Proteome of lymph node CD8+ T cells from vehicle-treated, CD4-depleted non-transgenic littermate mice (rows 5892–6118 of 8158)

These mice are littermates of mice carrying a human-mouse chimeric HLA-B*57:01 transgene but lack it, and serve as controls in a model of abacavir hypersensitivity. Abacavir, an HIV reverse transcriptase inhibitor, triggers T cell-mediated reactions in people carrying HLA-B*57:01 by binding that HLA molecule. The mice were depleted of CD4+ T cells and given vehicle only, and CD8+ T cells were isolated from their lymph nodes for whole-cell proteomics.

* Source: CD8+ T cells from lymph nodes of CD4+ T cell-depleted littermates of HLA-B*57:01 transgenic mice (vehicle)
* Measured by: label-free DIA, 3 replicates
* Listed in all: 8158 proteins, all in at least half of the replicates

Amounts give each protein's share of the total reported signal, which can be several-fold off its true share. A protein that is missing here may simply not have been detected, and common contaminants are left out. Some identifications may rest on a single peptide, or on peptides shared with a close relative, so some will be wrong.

rank	gene name	protein	abundance (ppm)
5892	Ankib1	Ankyrin repeat and IBR domain-containing protein 1	3.7
5893	Gpr108	Protein GPR108	3.7
5894	Klhl42	Kelch-like protein 42	3.7
5895	Wdr20	WD repeat-containing protein 20	3.7
5896	Prag1	Inactive tyrosine-protein kinase PRAG1	3.7
5897	Patz1	POZ (BTB) and AT hook-containing zinc finger 1	3.7
5898	Rab23	Ras-related protein Rab-23	3.7
5899	Fn3krp	Ketosamine-3-kinase	3.7
5900	Pakap	PALM2-AKAP2 fusion protein	3.7
5901	Cdkn2aipnl	CDKN2AIP N-terminal-like protein	3.7
5902	Ppcdc	Phosphopantothenoylcysteine decarboxylase	3.7
5903	Kdelr1	ER lumen protein-retaining receptor 1	3.7
5904	Cyp2b10	Cytochrome P450 2B10	3.7
5905	Alkbh7	Alpha-ketoglutarate-dependent dioxygenase alkB homolog 7, mitochondrial	3.7
5906	Ap4e1	AP-4 complex subunit epsilon-1	3.7
5907	Tyms	Thymidylate synthase	3.7
5908	Sil1	Nucleotide exchange factor SIL1	3.7
5909	Snapc1	snRNA-activating protein complex subunit 1	3.7
5910	Sfmbt1	Scm-like with four MBT domains protein 1	3.7
5911	Ccdc126	Coiled-coil domain-containing protein 126	3.7
5912	Lats1	Serine/threonine-protein kinase LATS1	3.7
5913	Ifit2	Interferon-induced protein with tetratricopeptide repeats 2	3.6
5914	Hace1	E3 ubiquitin-protein ligase HACE1	3.6
5915	Arap2	Arf-GAP with Rho-GAP domain, ANK repeat and PH domain-containing protein 2	3.6
5916	Ammecr1l	AMMECR1-like protein	3.6
5917	Kansl2	KAT8 regulatory NSL complex subunit 2	3.6
5918	Polk	DNA polymerase kappa	3.6
5919	Fmo1	Flavin-containing monooxygenase 1	3.6
5920	Creg1	Protein CREG1	3.6
5921	Hook1	Protein Hook homolog 1	3.6
5922	Ces1c	Carboxylesterase 1C	3.6
5923	Rangrf	Ran guanine nucleotide release factor	3.6
5924	Man2a2	Alpha-mannosidase 2x	3.6
5925	Znf131	Zinc finger protein 131	3.6
5926	Slc23a2	Solute carrier family 23 member 2	3.6
5927	Hpdl	4-hydroxyphenylpyruvate dioxygenase-like protein	3.6
5928	Tpmt	Thiopurine S-methyltransferase	3.6
5929	Tmem259	Membralin	3.6
5930	Ticam1	TIR domain-containing adapter molecule 1	3.6
5931	B3glct	Beta-1,3-glucosyltransferase	3.6
5932	Msantd4	Myb/SANT-like DNA-binding domain-containing protein 4	3.6
5933	Tfpt	TCF3 fusion partner homolog	3.6
5934	Mrpl57	Large ribosomal subunit protein mL63	3.6
5935	Adamtsl1	ADAMTS-like protein 1	3.6
5936	Pten	Phosphatidylinositol 3,4,5-trisphosphate 3-phosphatase and dual-specificity protein phosphatase PTEN	3.6
5937	Fbxo11	F-box only protein 11	3.6
5938	Atp2b4	Plasma membrane calcium-transporting ATPase 4	3.6
5939	Rbm43	RNA-binding protein 43	3.6
5940	Plp2	Proteolipid protein 2	3.6
5941	Msmo1	Methylsterol monooxygenase 1	3.6
5942	Spindoc	Spindlin interactor and repressor of chromatin-binding protein	3.6
5943	Tep1	Telomerase protein component 1	3.6
5944	Hsh2d	Hematopoietic SH2 domain-containing protein	3.6
5945	Pbk	Lymphokine-activated killer T-cell-originated protein kinase	3.6
5946	Naa11	N-alpha-acetyltransferase 11	3.6
5947	Tpcn1	Two pore calcium channel protein 1	3.6
5948	Q91WE4	UPF0729 protein C18orf32 homolog	3.6
5949	Polrmt	DNA-directed RNA polymerase, mitochondrial	3.6
5950	Crat	Carnitine O-acetyltransferase	3.6
5951	Bap1	Ubiquitin carboxyl-terminal hydrolase BAP1	3.6
5952	Afg1l	AFG1-like ATPase	3.6
5953	Vmac	Vimentin-type intermediate filament-associated coiled-coil protein	3.6
5954	Med29	Mediator of RNA polymerase II transcription subunit 29	3.6
5955	Thap1	THAP domain-containing protein 1	3.6
5956	Iqsec1	IQ motif and SEC7 domain-containing protein 1	3.6
5957	Pitpnm2	Membrane-associated phosphatidylinositol transfer protein 2	3.6
5958	Kif2c	Kinesin-like protein KIF2C	3.6
5959	Gpr107	Protein GPR107	3.5
5960	Map3k5	Mitogen-activated protein kinase kinase kinase 5	3.5
5961	Gpat4	Glycerol-3-phosphate acyltransferase 4	3.5
5962	Asb3	Ankyrin repeat and SOCS box protein 3	3.5
5963	Chd6	Chromodomain-helicase-DNA-binding protein 6	3.5
5964	Dusp10	Dual specificity protein phosphatase 10	3.5
5965	Pbx2	Pre-B-cell leukemia transcription factor 2	3.5
5966	Fbxo46	F-box only protein 46	3.5
5967	Rad54b	DNA repair and recombination protein RAD54B	3.5
5968	Irf7	Interferon regulatory factor 7	3.5
5969	Ccdc59	Thyroid transcription factor 1-associated protein 26	3.5
5970	Kat6b	Histone acetyltransferase KAT6B	3.5
5971	Nkap	NF-kappa-B-activating protein	3.5
5972	Vhl	von Hippel-Lindau disease tumor suppressor	3.5
5973	Trmt2b	tRNA (uracil-5-)-methyltransferase homolog B	3.5
5974	Klhdc3	Kelch domain-containing protein 3	3.5
5975	Stard7	StAR-related lipid transfer protein 7, mitochondrial	3.5
5976	Rab4a	Ras-related protein Rab-4A	3.5
5977	Hax1	HCLS1-associated protein X-1	3.5
5978	Sorbs1	Sorbin and SH3 domain-containing protein 1	3.5
5979	C2cd2l	Phospholipid transfer protein C2CD2L	3.5
5980	Cobll1	Cordon-bleu protein-like 1	3.5
5981	Ccr6	C-C chemokine receptor type 6	3.5
5982	Kiaa0319l	Dyslexia-associated protein KIAA0319-like protein	3.5
5983	Cfap20	Cilia- and flagella-associated protein 20	3.5
5984	Ogfod3	2-oxoglutarate and iron-dependent oxygenase domain-containing protein 3	3.5
5985	Rbx1	E3 ubiquitin-protein ligase RBX1	3.5
5986	Gramd1b	Protein Aster-B	3.5
5987	Atf2	Cyclic AMP-dependent transcription factor ATF-2	3.5
5988	Hmgcs2	Hydroxymethylglutaryl-CoA synthase, mitochondrial	3.5
5989	Srfbp1	Serum response factor-binding protein 1	3.5
5990	Mutyh	Adenine DNA glycosylase	3.5
5991	Tnrc6a	Trinucleotide repeat-containing gene 6A protein	3.5
5992	Pomgnt1	Protein O-linked-mannose beta-1,2-N-acetylglucosaminyltransferase 1	3.5
5993	Dock5	Dedicator of cytokinesis protein 5	3.5
5994	Pclo	Protein piccolo	3.5
5995	Cenpt	Centromere protein T	3.5
5996	Prmt6	Protein arginine N-methyltransferase 6	3.5
5997	Zfp809	Zinc finger protein 809	3.4
5998	Tmem201	Transmembrane protein 201	3.4
5999	Aff4	AF4/FMR2 family member 4	3.4
6000	Serpinh1	Serpin H1	3.4
6001	Cyth3	Cytohesin-3	3.4
6002	Nubpl	Iron-sulfur cluster transfer protein NUBPL	3.4
6003	Atp13a3	Polyamine-transporting ATPase 13A3	3.4
6004	Oxld1	Oxidoreductase-like domain-containing protein 1	3.4
6005	Rab3a	Ras-related protein Rab-3A	3.4
6006	Rad23b	UV excision repair protein RAD23 homolog B	3.4
6007	Art4	Ecto-ADP-ribosyltransferase 4	3.4
6008	Asb6	Ankyrin repeat and SOCS box protein 6	3.4
6009	Pycr1	Pyrroline-5-carboxylate reductase 1, mitochondrial	3.4
6010	Tnfaip3	Tumor necrosis factor alpha-induced protein 3	3.4
6011	Arxes1/Arxes2	Adipocyte-related X-chromosome expressed sequence 1	3.4
6012	Marcks	Myristoylated alanine-rich C-kinase substrate	3.4
6013	Gpbp1	Vasculin	3.4
6014	Mllt3	Protein AF-9	3.4
6015	Snx18	Sorting nexin-18	3.4
6016	Ndufaf6	NADH dehydrogenase (ubiquinone) complex I, assembly factor 6	3.4
6017	Zscan21	Zinc finger and SCAN domain-containing protein 21	3.4
6018	Pzp	Pregnancy zone protein	3.4
6019	Pxylp1	2-phosphoxylose phosphatase 1	3.4
6020	Glrx	Glutaredoxin-1	3.4
6021	Snx30	Sorting nexin-30	3.4
6022	Mus81	Structure-specific endonuclease subunit MUS81	3.4
6023	Nprl2	GATOR1 complex protein NPRL2	3.4
6024	Gnptab	N-acetylglucosamine-1-phosphotransferase subunits alpha/beta	3.4
6025	Ahsg	Alpha-2-HS-glycoprotein	3.4
6026	Taf1c	TATA box-binding protein-associated factor RNA polymerase I subunit C	3.4
6027	Tcf25	Ribosome quality control complex subunit TCF25	3.4
6028	Zrsr2	U2 small nuclear ribonucleoprotein auxiliary factor 35 kDa subunit-related protein 2	3.4
6029	Tango6	Transport and Golgi organization protein 6 homolog	3.3
6030	Znf653	Zinc finger protein 653	3.3
6031	Zdhhc7	Palmitoyltransferase ZDHHC7	3.3
6032	Atp1a4	Sodium/potassium-transporting ATPase subunit alpha-4	3.3
6033	Znf526	Zinc finger protein 526	3.3
6034	Fchsd2	F-BAR and double SH3 domains protein 2	3.3
6035	Micu1	Calcium uptake protein 1, mitochondrial	3.3
6036	Pef1	Peflin	3.3
6037	Als2	Alsin	3.3
6038	Chek2	Serine/threonine-protein kinase Chk2	3.3
6039	Ift27	Intraflagellar transport protein 27 homolog	3.3
6040	St7	Suppressor of tumorigenicity 7 protein	3.3
6041	Rbm48	RNA-binding protein 48	3.3
6042	Arl2bp	ADP-ribosylation factor-like protein 2-binding protein	3.3
6043	Cyp4v2	Cytochrome P450 4V2	3.3
6044	Heatr5a	HEAT repeat-containing protein 5A	3.3
6045	Vcam1	Vascular cell adhesion protein 1	3.3
6046	Kctd9	BTB/POZ domain-containing protein KCTD9	3.3
6047	Synj2	Synaptojanin-2	3.3
6048	Sumf1	Formylglycine-generating enzyme	3.3
6049	Ccnc	Cyclin-C	3.3
6050	Ndufb1	NADH dehydrogenase [ubiquinone] 1 beta subcomplex subunit 1	3.3
6051	Atpaf1	ATP synthase mitochondrial F1 complex assembly factor 1	3.3
6052	Ccna2	Cyclin-A2	3.3
6053	Carhsp1	Calcium-regulated heat stable protein 1	3.3
6054	Tpk1	Thiamine pyrophosphokinase 1	3.3
6055	C2cd2	C2 domain-containing protein 2	3.3
6056	Zc3h12a	Endoribonuclease ZC3H12A	3.3
6057	Kif1c	Kinesin-like protein KIF1C	3.3
6058	Pfn2	Profilin-2	3.3
6059	Repin1	DNA-binding protein REPIN1	3.3
6060	Gpcpd1	Glycerophosphocholine phosphodiesterase GPCPD1	3.3
6061	Pxmp4	Peroxisomal membrane protein 4	3.3
6062	Epc2	Enhancer of polycomb homolog 2	3.3
6063	Dennd1c	DENN domain-containing protein 1C	3.3
6064	Gpr89	Golgi pH regulator	3.3
6065	Qsox2	Sulfhydryl oxidase 2	3.3
6066	Fkrp	Ribitol 5-phosphate transferase FKRP	3.3
6067	Tomm6	Mitochondrial import receptor subunit TOM6 homolog	3.3
6068	Abracl	Costars family protein ABRACL	3.3
6069	Arnt	Aryl hydrocarbon receptor nuclear translocator	3.3
6070	Cog8	Conserved oligomeric Golgi complex subunit 8	3.3
6071	Axin1	Axin-1	3.3
6072	Rasgrp1	RAS guanyl-releasing protein 1	3.3
6073	Med26	Mediator of RNA polymerase II transcription subunit 26	3.3
6074	Rpl36a	Large ribosomal subunit protein eL42	3.3
6075	Taf1a	TATA box-binding protein-associated factor RNA polymerase I subunit A	3.3
6076	Eif4ebp2	Eukaryotic translation initiation factor 4E-binding protein 2	3.3
6077	St3gal1	CMP-N-acetylneuraminate-beta-galactosamide-alpha-2,3-sialyltransferase 1	3.3
6078	Cln5	Bis(monoacylglycero)phosphate synthase CLN5	3.3
6079	Gtf3c6	General transcription factor 3C polypeptide 6	3.3
6080	Oplah	5-oxoprolinase	3.3
6081	Nod1	Nucleotide-binding oligomerization domain-containing protein 1	3.3
6082	Aldh3b2	Aldehyde dehydrogenase family 3 member B2	3.3
6083	Rims3	Regulating synaptic membrane exocytosis protein 3	3.3
6084	Ttc28	Tetratricopeptide repeat protein 28	3.3
6085	Mthfsd	Methenyltetrahydrofolate synthase domain-containing protein	3.3
6086	Slamf7	SLAM family member 7	3.2
6087	Mnt	Max-binding protein MNT	3.2
6088	Zdhhc21	Palmitoyltransferase ZDHHC21	3.2
6089	Tysnd1	Peroxisomal leader peptide-processing protease	3.2
6090	Ccnd2	G1/S-specific cyclin-D2	3.2
6091	Bag2	BAG family molecular chaperone regulator 2	3.2
6092	Upk3bl1	Uroplakin-3b-like protein 1	3.2
6093	Slc26a2	Sulfate transporter	3.2
6094	Nme7	Nucleoside diphosphate kinase homolog 7	3.2
6095	Rbmx2	RNA-binding motif protein, X-linked 2	3.2
6096	Pex13	Peroxisomal membrane protein PEX13	3.2
6097	Ptpn13	Tyrosine-protein phosphatase non-receptor type 13	3.2
6098	Bicral	BRD4-interacting chromatin-remodeling complex-associated protein-like	3.2
6099	Kynu	Kynureninase	3.2
6100	Znf579	Zinc finger protein 579	3.2
6101	Pdia5	Protein disulfide-isomerase A5	3.2
6102	Lztr1	Leucine-zipper-like transcriptional regulator 1	3.2
6103	Ifngr1	Interferon gamma receptor 1	3.2
6104	F13a1	Coagulation factor XIII A chain	3.2
6105	Irgm2	Immunity-related GTPase family M protein 2	3.2
6106	Asns	Asparagine synthetase [glutamine-hydrolyzing]	3.2
6107	Poll	DNA polymerase lambda	3.2
6108	Gpank1	G patch domain and ankyrin repeat-containing protein 1	3.2
6109	Phf21a	PHD finger protein 21A	3.2
6110	Pygl	Glycogen phosphorylase, liver form	3.2
6111	Znf318	Zinc finger protein 318	3.2
6112	Nufip2	FMR1-interacting protein NUFIP2	3.2
6113	Mfsd5	Molybdate-anion transporter	3.2
6114	Lysmd3	LysM and putative peptidoglycan-binding domain-containing protein 3	3.2
6115	Pigb	GPI alpha-1,2-mannosyltransferase 3	3.2
6116	Etv6	Transcription factor ETV6	3.2
6117	Klf16	Krueppel-like factor 16	3.1
6118	Ambra1	Activating molecule in BECN1-regulated autophagy protein 1	3.1